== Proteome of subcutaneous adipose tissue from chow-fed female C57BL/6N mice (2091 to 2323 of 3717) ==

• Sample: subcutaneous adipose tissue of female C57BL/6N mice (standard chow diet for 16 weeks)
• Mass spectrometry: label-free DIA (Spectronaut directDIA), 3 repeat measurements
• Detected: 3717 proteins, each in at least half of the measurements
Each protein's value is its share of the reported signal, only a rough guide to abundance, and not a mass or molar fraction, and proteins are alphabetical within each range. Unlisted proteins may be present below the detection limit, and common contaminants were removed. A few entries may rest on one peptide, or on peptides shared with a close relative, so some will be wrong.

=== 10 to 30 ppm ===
gene	protein id	protein name
Abcd2	Q61285	ATP-binding cassette sub-family D member 2
Abcg2	Q7TMS5	Broad substrate specificity ATP-binding cassette transporter ABCG2
Acad11	Q80XL6	Acyl-CoA dehydrogenase family member 11
Acbd3	Q8BMP6	Golgi resident protein GCP60
Acot9	Q9R0X4	Acyl-coenzyme A thioesterase 9, mitochondrial
Adgrf5	G5E8Q8	Adhesion G protein-coupled receptor F5
Adsl	P54822	Adenylosuccinate lyase
Akt2	Q60823	RAC-beta serine/threonine-protein kinase
Alyref	O08583	THO complex subunit 4
Aox1	O54754	Aldehyde oxidase 1
Api5	O35841	Apoptosis inhibitor 5
Apoe	P08226	Apolipoprotein E
Appl2	Q8K3G9	DCC-interacting protein 13-beta
Arap1	Q4LDD4	Arf-GAP with Rho-GAP domain, ANK repeat and PH domain-containing protein 1
Arf5	P84084	ADP-ribosylation factor 5
Arhgef1	Q61210	Rho guanine nucleotide exchange factor 1
Arl6ip5	Q8R5J9	PRA1 family protein 3
Atp2a1	Q8R429	Sarcoplasmic/endoplasmic reticulum calcium ATPase 1
Bcl7c	O08664	B-cell CLL/lymphoma 7 protein family member C
Bphl	Q8R164	Serine hydrolase BPHL
Ca4	Q64444	Carbonic anhydrase 4
Camk1d	Q8BW96	Calcium/calmodulin-dependent protein kinase type 1D
Camk2d	Q6PHZ2	Calcium/calmodulin-dependent protein kinase type II subunit delta
Casp3	P70677	Caspase-3
Ccdc50	Q810U5	Coiled-coil domain-containing protein 50
Cdh1	P09803	Cadherin-1
Cdkn1b	P46414	Cyclin-dependent kinase inhibitor 1B
Chchd1	Q9CQA6	Small ribosomal subunit protein mS37
Chmp3	Q9CQ10	Charged multivesicular body protein 3
Clic4	Q9QYB1	Chloride intracellular channel protein 4
Clip2	Q9Z0H8	CAP-Gly domain-containing linker protein 2
Clpx	Q9JHS4	ATP-dependent clpX-like chaperone, mitochondrial
Cmklr1	P97468	Chemerin-like receptor 1
Cnn2	Q08093	Calponin-2
Cpne2	P59108	Copine-2
Cpped1	Q8BFS6	Serine/threonine-protein phosphatase CPPED1
Creb1	Q01147	Cyclic AMP-responsive element-binding protein 1
Crlf3	Q9Z2L7	Cytokine receptor-like factor 3
Cryab	P23927	Alpha-crystallin B chain
Cstf2	Q8BIQ5	Cleavage stimulation factor subunit 2
Ctbp2	P56546	C-terminal-binding protein 2
Ctnnd1	P30999	Catenin delta-1
Ddhd2	Q80Y98	Triacylglycerol hydrolase DDHD2
Dek	Q7TNV0	Protein DEK
Denr	Q9CQJ6	Density-regulated protein
Deptor	Q570Y9	DEP domain-containing mTOR-interacting protein
Dnm1l	Q8K1M6	Dynamin-1-like protein
Dtd1	Q9DD18	D-aminoacyl-tRNA deacylase 1
Dtx3l	Q3UIR3	E3 ubiquitin-protein ligase DTX3L
Dync1h1	Q9JHU4	Cytoplasmic dynein 1 heavy chain 1
Eef2k	O08796	Eukaryotic elongation factor 2 kinase
Efr3a	Q8BG67	Protein EFR3 homolog A
Egln1	Q91YE3	Egl nine homolog 1
Eif4e3	Q9DBB5	Eukaryotic translation initiation factor 4E type 3
Eif4g1	Q6NZJ6	Eukaryotic translation initiation factor 4 gamma 1
Eif5b	Q05D44	Eukaryotic translation initiation factor 5B
Enah	Q03173	Protein enabled homolog
Engase	Q8BX80	Cytosolic endo-beta-N-acetylglucosaminidase
Entpd1	P55772	Ectonucleoside triphosphate diphosphohydrolase 1
Erlec1	Q8VEH8	Endoplasmic reticulum lectin 1
Etf1	Q8BWY3	Eukaryotic peptide chain release factor subunit 1
F11r	O88792	Junctional adhesion molecule A
Fcer1g	P20491	High affinity immunoglobulin epsilon receptor subunit gamma
Fdps	Q920E5	Farnesyl pyrophosphate synthase
Fhl2	O70433	Four and a half LIM domains protein 2
Fip1l1	Q9D824	Pre-mRNA 3'-end-processing factor FIP1
Fkbp8	O35465	Peptidyl-prolyl cis-trans isomerase FKBP8
Flad1	Q8R123	FAD synthase
G3bp2	P97379	Ras GTPase-activating protein-binding protein 2
Gabbr1	Q9WV18	Gamma-aminobutyric acid type B receptor subunit 1
Gart	Q64737	Trifunctional purine biosynthetic protein adenosine-3
Gas7	Q60780	Growth arrest-specific protein 7
Gatad2a	Q8CHY6	Transcriptional repressor p66 alpha
Gfer	P56213	FAD-linked sulfhydryl oxidase ALR
Glipr2	Q9CYL5	Golgi-associated plant pathogenesis-related protein 1
Gmds	Q8K0C9	GDP-mannose 4,6 dehydratase
Gmpr	Q9DCZ1	GMP reductase 1
Gorasp2	Q99JX3	Golgi reassembly-stacking protein 2
Gpat3	Q8C0N2	Glycerol-3-phosphate acyltransferase 3
Gpx7	Q99LJ6	Glutathione peroxidase 7
Grk2	Q99MK8	Beta-adrenergic receptor kinase 1
Hdac1	O09106	Histone deacetylase 1
Hmgn5	Q9JL35	High mobility group nucleosome-binding domain-containing protein 5
Hsd17b12	O70503	Very-long-chain 3-oxoacyl-CoA reductase
Iba57	Q8CAK1	Iron-sulfur cluster assembly factor IBA57, mitochondrial
Ica1	P97411	Islet cell autoantigen 1
Ifi205a	Q8CGE8	Interferon-activable protein 205-A
Iigp1	Q9QZ85	Interferon-inducible GTPase 1
Ilf2	Q9CXY6	Interleukin enhancer-binding factor 2
Inpp1	P49442	Inositol polyphosphate 1-phosphatase
Irf2	P23906	Interferon regulatory factor 2
Itih5	Q8BJD1	Inter-alpha-trypsin inhibitor heavy chain H5
Jup	Q02257	Junction plakoglobin
Kcmf1	Q80UY2	E3 ubiquitin-protein ligase KCMF1
Letm1	Q9Z2I0	Mitochondrial proton/calcium exchanger protein
Lman1	Q9D0F3	Protein ERGIC-53
Lpin1	Q91ZP3	Phosphatidate phosphatase LPIN1
Lpl	P11152	Lipoprotein lipase
Maoa	Q64133	Amine oxidase [flavin-containing] A
Me2	Q99KE1	NAD-dependent malic enzyme, mitochondrial
Mgat5	Q8R4G6	Alpha-1,6-mannosylglycoprotein 6-beta-N-acetylglucosaminyltransferase A
Mgst3	Q9CPU4	Glutathione S-transferase 3, mitochondrial
Mmtag2	Q99LX5	Multiple myeloma tumor-associated protein 2 homolog
Mndal	D0QMC3	Myeloid cell nuclear differentiation antigen-like protein
Mrps22	Q9CXW2	Small ribosomal subunit protein mS22
Mrps31	Q61733	Small ribosomal subunit protein mS31
Mvk	Q9R008	Mevalonate kinase
Naalad2	Q9CZR2	N-acetylated-alpha-linked acidic dipeptidase 2
Ncbp2	Q9CQ49	Nuclear cap-binding protein subunit 2
Ndufaf7	Q9CWG8	Protein arginine methyltransferase NDUFAF7, mitochondrial
Ndufb10	Q9DCS9	NADH dehydrogenase [ubiquinone] 1 beta subcomplex subunit 10
Ndufb3	Q9CQZ6	NADH dehydrogenase [ubiquinone] 1 beta subcomplex subunit 3
Ndufb6	Q3UIU2	NADH dehydrogenase [ubiquinone] 1 beta subcomplex subunit 6
Nelfe	P19426	Negative elongation factor E
Nop56	Q9D6Z1	Nucleolar protein 56
Nrbp1	Q99J45	Nuclear receptor-binding protein
Nrf1	Q9WU00	Nuclear respiratory factor 1
Nt5c3a	Q9D020	Cytosolic 5'-nucleotidase 3A
Nudt14	Q9D142	Uridine diphosphate glucose pyrophosphatase NUDT14
Numa1	E9Q7G0	Nuclear mitotic apparatus protein 1
Nup43	P59235	Nucleoporin Nup43
Nup54	Q8BTS4	Nuclear pore complex protein Nup54
Otud6b	Q8K2H2	Deubiquitinase OTUD6B
P01630	P01630	Ig kappa chain V-II region 7S34.1
P03976	P03976	Ig kappa chain V-II region 17S29.1
Paics	Q9DCL9	Bifunctional phosphoribosylaminoimidazole carboxylase/phosphoribosylaminoimidazole succinocarboxamide synthetase
Papss1	Q60967	Bifunctional 3'-phosphoadenosine 5'-phosphosulfate synthase 1
Pcmt1	P23506	Protein-L-isoaspartate(D-aspartate) O-methyltransferase
Pcyox1	Q9CQF9	Prenylcysteine oxidase 1
Pdcd4	Q61823	Programmed cell death protein 4
Pdcl	Q9DBX2	Phosducin-like protein
Pdk4	O70571	[Pyruvate dehydrogenase (acetyl-transferring)] kinase isozyme 4, mitochondrial
Pdlim3	O70209	PDZ and LIM domain protein 3
Pdxdc1	Q99K01	Pyridoxal-dependent decarboxylase domain-containing protein 1
Pfkl	P12382	ATP-dependent 6-phosphofructokinase, liver type
Pgam5	Q8BX10	Serine/threonine-protein phosphatase PGAM5, mitochondrial
Pitpnb	P53811	Phosphatidylinositol transfer protein beta isoform
Plcb3	P51432	1-phosphatidylinositol 4,5-bisphosphate phosphodiesterase beta-3
Plekho2	Q8K124	Pleckstrin homology domain-containing family O member 2
Plp2	Q9R1Q7	Proteolipid protein 2
Plscr3	Q9JIZ9	Phospholipid scramblase 3
Plxnb2	B2RXS4	Plexin-B2
Ppie	Q9QZH3	Peptidyl-prolyl cis-trans isomerase E
Ppm1g	Q61074	Protein phosphatase 1G
Ppp6c	Q9CQR6	Serine/threonine-protein phosphatase 6 catalytic subunit
Prkra	Q9WTX2	Interferon-inducible double-stranded RNA-dependent protein kinase activator A
Prune1	Q8BIW1	Exopolyphosphatase PRUNE1
Prxl2a	Q9CYH2	Peroxiredoxin-like 2A
Psmb8	P28063	Proteasome subunit beta type-8
Psmc2	P46471	26S proteasome regulatory subunit 7
Psmd1	Q3TXS7	26S proteasome non-ATPase regulatory subunit 1
Psmd3	P14685	26S proteasome non-ATPase regulatory subunit 3
Ptma	P26350	Prothymosin alpha
Ptpn1	P35821	Tyrosine-protein phosphatase non-receptor type 1
Ptprf	A2A8L5	Receptor-type tyrosine-protein phosphatase F
Rab11fip5	Q8R361	Rab11 family-interacting protein 5
Rad23a	P54726	UV excision repair protein RAD23 homolog A
Rbms1	Q91W59	RNA-binding motif, single-stranded-interacting protein 1
Reep5	Q60870	Receptor expression-enhancing protein 5
Rexo2	Q9D8S4	Oligoribonuclease, mitochondrial
Rmdn1	Q9DCV4	Regulator of microtubule dynamics protein 1
Rnf7	Q9WTZ1	RING-box protein 2
Rock1	P70335	Rho-associated protein kinase 1
Rpap3	Q9D706	RNA polymerase II-associated protein 3
Rpl36	P47964	Large ribosomal subunit protein eL36
Rpl38	Q9JJI8	Large ribosomal subunit protein eL38
Rpl9	P51410	Large ribosomal subunit protein uL6
Rps25	P62852	Small ribosomal subunit protein eS25
Safb2	Q80YR5	Scaffold attachment factor B2
Sar1a	P36536	Small COPII coat GTPase SAR1A
Sardh	Q99LB7	Sarcosine dehydrogenase, mitochondrial
Sart1	Q9Z315	U4/U6.U5 tri-snRNP-associated protein 1
Sbds	P70122	Ribosome maturation protein SBDS
Scarb1	Q61009	Scavenger receptor class B member 1
Sec61b	Q9CQS8	Protein transport protein Sec61 subunit beta
Serf2	P84102	Small EDRK-rich factor 2
Serpina1e	Q00898	Alpha-1-antitrypsin 1-5
Serpinf1	P97298	Pigment epithelium-derived factor
Setd3	Q91WC0	Actin-histidine N-methyltransferase
Sf3b3	Q921M3	Splicing factor 3B subunit 3
Shank3	Q4ACU6	SH3 and multiple ankyrin repeat domains protein 3
Shmt2	Q9CZN7	Serine hydroxymethyltransferase, mitochondrial
Sirpa	P97797	Tyrosine-protein phosphatase non-receptor type substrate 1
Slc25a12	Q8BH59	Electrogenic aspartate/glutamate antiporter SLC25A12, mitochondrial
Slc25a24	Q8BMD8	Mitochondrial adenyl nucleotide antiporter SLC25A24
Slc2a1	P17809	Solute carrier family 2, facilitated glucose transporter member 1
Snap29	Q9ERB0	Synaptosomal-associated protein 29
Snx27	Q3UHD6	Sorting nexin-27
Sra1	Q80VJ2	Steroid receptor RNA activator 1
Srpx2	Q8R054	Sushi repeat-containing protein SRPX2
Srsf9	Q9D0B0	Serine/arginine-rich splicing factor 9
Ssb	P32067	Lupus La protein homolog
Ssr4	Q62186	Translocon-associated protein subunit delta
Stab1	Q8R4Y4	Stabilin-1
Stat5b	P42232	Signal transducer and activator of transcription 5B
Stt3b	Q3TDQ1	Dolichyl-diphosphooligosaccharide--protein glycosyltransferase subunit STT3B
Stx8	O88983	Syntaxin-8
Svil	Q8K4L3	Supervillin
Swap70	Q6A028	Switch-associated protein 70
Syk	P48025	Tyrosine-protein kinase SYK
Sypl1	O09117	Synaptophysin-like protein 1
Thoc3	Q8VE80	THO complex subunit 3
Thumpd1	Q99J36	THUMP domain-containing protein 1
Timp2	P25785	Metalloproteinase inhibitor 2
Tjp2	Q9Z0U1	Tight junction protein 2
Tra2a	Q6PFR5	Transformer-2 protein homolog alpha
Trappc13	Q3TIR1	Trafficking protein particle complex subunit 13
Trim25	Q61510	E3 ubiquitin/ISG15 ligase TRIM25
Txlna	Q6PAM1	Alpha-taxilin
U2af2	P26369	Splicing factor U2AF 65 kDa subunit
Uba3	Q8C878	NEDD8-activating enzyme E1 catalytic subunit
Uchl3	Q9JKB1	Ubiquitin carboxyl-terminal hydrolase isozyme L3
Uck1	P52623	Uridine-cytidine kinase 1
Unc119	Q9Z2R6	Protein unc-119 homolog A
Upf1	Q9EPU0	Regulator of nonsense transcripts 1
Urah	Q9CRB3	5-hydroxyisourate hydrolase
Urod	P70697	Uroporphyrinogen decarboxylase
Uros	P51163	Uroporphyrinogen-III synthase
Usp14	Q9JMA1	Ubiquitin carboxyl-terminal hydrolase 14
Vac14	Q80WQ2	Protein VAC14 homolog
Vamp2	P63044	Vesicle-associated membrane protein 2
Vps26b	Q8C0E2	Vacuolar protein sorting-associated protein 26B
Vps28	Q9D1C8	Vacuolar protein sorting-associated protein 28 homolog
Vti1b	O88384	Vesicle transport through interaction with t-SNAREs homolog 1B
Washc1	Q8VDD8	WASH complex subunit 1
Wbp2	P97765	WW domain-binding protein 2
Wdr12	Q9JJA4	Ribosome biogenesis protein WDR12
Wipi1	Q8R3E3	WD repeat domain phosphoinositide-interacting protein 1
Xpnpep1	Q6P1B1	Xaa-Pro aminopeptidase 1
Xrcc5	P27641	X-ray repair cross-complementing protein 5
Xrn2	Q9DBR1	5'-3' exoribonuclease 2
Ybx3	Q9JKB3	Y-box-binding protein 3
Zfand6	Q9DCH6	AN1-type zinc finger protein 6